## CPT1B – Carnitine O-palmitoyltransferase 1, muscle isoform, Sus scrofa [Q8HY46]

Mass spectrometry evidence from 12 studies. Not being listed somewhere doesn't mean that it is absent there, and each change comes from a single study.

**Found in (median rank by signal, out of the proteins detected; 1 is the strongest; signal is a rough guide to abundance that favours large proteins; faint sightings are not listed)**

- heart | #98 of 1400 (1 study)
- right ventricle | #190 of 5000 (1 study)
- left ventricle | #200 of 5000 (1 study)
- right atrium | #230 of 5200 (1 study)
- left atrium | #250 of 5200 (1 study)
- heart left ventricle | #270 of 2400 (2 studies, 200 to 340)
- heart | #290 of 2400 (1 study)
- longissimus dorsi muscle | #700 of 5100 (1 study)
- vocal fold | #450 of 1600 (1 study)
- skeletal muscle | #700 of 1900 (2 studies, 510 to 880)
- sperm | #1100 of 1700 (1 study)
- pancreas | #2900 of 6500 (2 studies, 2000 to 3800)

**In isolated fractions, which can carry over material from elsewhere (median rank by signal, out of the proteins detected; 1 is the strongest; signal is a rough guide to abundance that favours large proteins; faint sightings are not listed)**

- gastric parietal cells, tubulovesicles | #610 of 2400 (1 study)

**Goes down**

- 6 months vs 0 months old, small-body Lijiang pigs [longissimus dorsi muscle of small-body Lijiang pigs]: 2.2-fold (n=3)